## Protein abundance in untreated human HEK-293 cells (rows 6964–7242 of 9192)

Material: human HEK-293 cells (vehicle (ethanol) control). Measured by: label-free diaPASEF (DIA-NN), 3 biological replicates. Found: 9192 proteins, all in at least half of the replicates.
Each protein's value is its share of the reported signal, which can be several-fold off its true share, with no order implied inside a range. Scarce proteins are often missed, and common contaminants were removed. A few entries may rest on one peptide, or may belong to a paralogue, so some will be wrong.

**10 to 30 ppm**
Symbol	Protein id
ACD	Q96AP0
ACTR5	Q9H9F9
ADAP1	O75689
ADNP2	Q6IQ32
AEBP2	Q6ZN18
AFAP1	Q8N556
AKAP11	Q9UKA4
ALDH1L2	Q3SY69
AMBRA1	Q9C0C7
AMMECR1	Q9Y4X0
ANK1	P16157
ANKRD26	Q9UPS8
ANKRD27	Q96NW4
ANKRD49	Q8WVL7
ANKRD50	Q9ULJ7
ANO10	Q9NW15
AP5Z1	O43299
ASNSD1	Q9NWL6
ATAD2B	Q9ULI0
ATF6B	Q99941
ATG13	O75143
ATG2A	Q2TAZ0
ATP11B	Q9Y2G3
ATP7B	P35670
B4GALT5	O43286
B9D1	Q9UPM9
BAHD1	Q8TBE0
BANP	Q8N9N5
BBS7	Q8IWZ6
BCL11A	Q9H165
BCL7A	Q4VC05
BDP1	A6H8Y1
BTN2A1	Q7KYR7
C11orf91	Q3C1V1
C2CD2	Q9Y426
C3orf33	Q6P1S2
CAMKMT	Q7Z624
CCDC14	Q49A88
CCDC92	Q53HC0
CCNC	P24863
CCNQ	Q8N1B3
CD70	P32970
CDC6	Q99741
CEP250	Q9BV73
CHST12	Q9NRB3
CHST14	Q8NCH0
CIR1	Q86X95
CLCN5	P51795
CMIP	Q8IY22
COX6A1	P12074
CPTP	Q5TA50
CRY1	Q16526
CTTNBP2	Q8WZ74
CYB561A3	Q8NBI2
CYP2U1	Q7Z449
DAPK1	P53355
DCLK1	O15075
DECR2	Q9NUI1
DEPDC1B	Q8WUY9
DESI1	Q6ICB0
DGAT1	O75907
DHRS2	Q13268
DHX32	Q7L7V1
DNAJB14	Q8TBM8
DOCK9	Q9BZ29
DUSP16	Q9BY84
DXO	O77932
E2F6	O75461
E4F1	Q66K89
EPB41L1	Q9H4G0
EPCAM	P16422
EPHA4	P54764
ERF	P50548
ESCO2	Q56NI9
ESRRB	O95718
EYA4	O95677
FAAP24	Q9BTP7
FAM200C	Q8IZ13
FANCB	Q8NB91
FBLN1	P23142
FBRSL1	Q9HCM7
FBXL3	Q9UKT7
FBXO4	Q9UKT5
FBXO42	Q6P3S6
FBXO46	Q6PJ61
FCHSD2	O94868
FILIP1L	Q4L180
FOXD2	O60548
FRMD8	Q9BZ67
GARRE1	O15063
GDAP1	Q8TB36
GFOD1	Q9NXC2
GLI3	P10071
GMEB1	Q9Y692
GP1BB	P13224
GRAMD4	Q6IC98
HASPIN	Q8TF76
HDAC7	Q8WUI4
HLA-DRB1	P01911
HOOK2	Q96ED9
HOXA13	P31271
ICE2	Q659A1
IFT52	Q9Y366
IMPA2	O14732
INPP5A	Q14642
IQSEC2	Q5JU85
IRF6	O14896
ITFG1	Q8TB96
ITGA3	P26006
ITGA7	Q13683
ITM2B	Q9Y287
ITM2C	Q9NQX7
JOSD1	Q15040
JOSD2	Q8TAC2
KATNAL1	Q9BW62
KCTD20	Q7Z5Y7
KDM5B	Q9UGL1
KIF5A	Q12840
KLHL12	Q53G59
KLHL15	Q96M94
KLHL18	O94889
KLHL26	Q53HC5
KRBA1	A5PL33
LATS2	Q9NRM7
LENG1	Q96BZ8
LIN52	Q52LA3
LIPE	Q05469
LPIN1	Q14693
LYSMD3	Q7Z3D4
MANEAL	Q5VSG8
MAP2K5	Q13163
MARK4	Q96L34
MBNL2	Q5VZF2
MBTD1	Q05BQ5
MCM9	Q9NXL9
MCRS1	Q96EZ8
MECOM	Q03112
MED7	O43513
MEGF8	Q7Z7M0
METAP1D	Q6UB28
MEX3C	Q5U5Q3
MFSD3	Q96ES6
MGAT5	Q09328
MIDEAS	Q6PJG2
MPLKIP	Q8TAP9
MPPED2	Q15777
MSANTD2	Q6P1R3
MTERF2	Q49AM1
MUS81	Q96NY9
NABP1	Q96AH0
NATD1	Q8N6N6
NBEA	Q8NFP9
NCR3LG1	Q68D85
NDST1	P52848
NEO1	Q92859
NEXN	Q0ZGT2
NFKBIL1	Q9UBC1
NID1	P14543
NOTCH3	Q9UM47
NOVA2	Q9UNW9
NPAT	Q14207
NPHP3	Q7Z494
NQO1	P15559
NRAS	P01111
ODF2	Q5BJF6
OSBPL10	Q9BXB5
OXSM	Q9NWU1
PAFAH2	Q99487
PAM	P19021
PANK3	Q9H999
PARP16	Q8N5Y8
PAX6	P26367
PCGF2	P35227
PDSS1	Q5T2R2
PECR	Q9BY49
PEDS1	A5PLL7
PELI2	Q9HAT8
PEMT	Q9UBM1
PEX16	Q9Y5Y5
PEX7	O00628
PHC1	P78364
PI4K2B	Q8TCG2
PLA2G15	Q8NCC3
PLCB1	Q9NQ66
PLCB4	Q15147
PLEKHA7	Q6IQ23
PLXNA2	O75051
POLE4	Q9NR33
PPP2R3B	Q9Y5P8
PRDM15	P57071
PRKX	P51817
PRR11	Q96HE9
PUS10	Q3MIT2
PUS3	Q9BZE2
PWWP3A	Q2TAK8
RAB39A	Q14964
RAB43	Q86YS6
RAB4B	P61018
RALGAPA2	Q2PPJ7
RAPGEF2	Q9Y4G8
RASSF7	Q02833
RCCD1	A6NED2
RHOBTB3	O94955
RLIM	Q9NVW2
RNF128	Q8TEB7
RNF141	Q8WVD5
RNF31	Q96EP0
RNF5	Q99942
ROBO1	Q9Y6N7
ROR2	Q01974
RPGRIP1L	Q68CZ1
RPS6KA4	O75676
SALL1	Q9NSC2
SARDH	Q9UL12
SCYL3	Q8IZE3
SDC2	P34741
SDC4	P31431
SESTD1	Q86VW0
SGO1	Q5FBB7
SH2B1	Q9NRF2
SIK3	Q9Y2K2
SLC35D1	Q9NTN3
SLC38A10	Q9HBR0
SLC39A1	Q9NY26
SLC9A6	Q92581
SMPDL3A	Q92484
SNRNP25	Q9BV90
SOX9	P48436
SPG7	Q9UQ90
SPOP	O43791
SPRYD3	Q8NCJ5
SSBP4	Q9BWG4
SSH3	Q8TE77
STK17B	O94768
STK33	Q9BYT3
SUV39H2	Q9H5I1
SYT1	P21579
TBCK	Q8TEA7
TECPR1	Q7Z6L1
TECPR2	O15040
TESC	Q96BS2
TMCC3	Q9ULS5
TMEM222	Q9H0R3
TMEM50A	O95807
TMEM94	Q12767
TNFRSF10A	O00220
TPRG1L	Q5T0D9
TPST2	O60704
TRAK1	Q9UPV9
TSHR	P16473
TXNIP	Q9H3M7
UBE3B	Q7Z3V4
UBE3D	Q7Z6J8
UBTD1	Q9HAC8
UBXN2A	P68543
ULK1	O75385
UNKL	Q9H9P5
USP32	Q8NFA0
VAMP4	O75379
WASHC2C	Q9Y4E1
WNK2	Q9Y3S1
WWP2	O00308
ZBTB24	O43167
ZBTB40	Q9NUA8
ZBTB43	O43298
ZBTB48	P10074
ZBTB5	O15062
ZCCHC2	Q9C0B9
ZCCHC4	Q9H5U6
ZDHHC13	Q8IUH4
ZDHHC20	Q5W0Z9
ZFHX4	Q86UP3
ZFP3	Q96NJ6
ZHX1	Q9UKY1
ZMAT3	Q9HA38
ZMIZ1	Q9ULJ6
ZNF268	Q14587
ZNF317	Q96PQ6
ZNF462	Q96JM2